== DOT1L inhibition versus vehicle in human SU-DHL-6 diffuse large B cell lymphoma cells ==

DOT1L is the only enzyme that methylates histone H3 at lysine 79, a mark associated with active transcription, and germinal center B cells depend on it. SU-DHL-6 cells, a germinal center B cell-like diffuse large B cell lymphoma line, were treated with a DOT1L inhibitor or DMSO vehicle and compared by label-free proteomics.

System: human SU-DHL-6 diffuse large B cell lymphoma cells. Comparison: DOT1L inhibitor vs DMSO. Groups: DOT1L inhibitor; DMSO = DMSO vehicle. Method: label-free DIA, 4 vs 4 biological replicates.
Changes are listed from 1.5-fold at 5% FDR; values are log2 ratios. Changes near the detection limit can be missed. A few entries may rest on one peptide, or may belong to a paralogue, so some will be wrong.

Of 7919 proteins tested, 20 were higher and 1 lower in “DOT1L inhibitor” than in “DMSO”.

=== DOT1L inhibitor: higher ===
symbol	log2_fold_change	replicates_agreeing
MYL4	+1.5	4/4
ADGRE2	+1.2	4/4
AK1	+0.9	4/4
FCER2	+0.9	4/4
SLC8A1	+0.8	4/4
TK2	+0.8	4/4
ARHGEF40	+0.8	4/4
ESAM	+0.8	4/4
NDRG4	+0.8	4/4
ITGA6	+0.7	4/4
PALM2AKAP2	+0.7	4/4
PTPRC	+0.7	4/4
ENG	+0.7	4/4
DUSP15	+0.7	4/4
GBP4	+0.7	4/4
CD22	+0.6	4/4
MSRB2	+0.6	4/4
CPNE2	+0.6	4/4
SCARF1	+0.6	4/4
ICOSLG	+0.6	4/4

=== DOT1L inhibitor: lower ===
symbol	log2_fold_change	replicates_agreeing
LNX1	-0.7	4/4

Almost all changes are modest increases, among them B cell surface receptors such as CD22, FCER2 (CD23) and PTPRC (CD45), with MYL4 rising most. EZH2 inhibition raised several of the same proteins, such as AK1, ESAM, ITGA6 and GBP4, so these increases are not specific to DOT1L.